# PP_0426, Membrane protein, putative, Pseudomonas putida [Q88QR2]

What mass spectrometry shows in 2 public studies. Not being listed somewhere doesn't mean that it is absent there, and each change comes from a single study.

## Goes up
  acetate vs glucose as carbon source — Pseudomonas putida KT2440 wild-type strain cultures — 3x (n=3)
  24 h vs 8 h in deepwell plates — Pseudomonas putida KT2440 engineered strain 2595 — 1.8x (n=3)
  48 h vs 8 h in deepwell plates — Pseudomonas putida KT2440 engineered strain 2595 — 2.4x (n=3)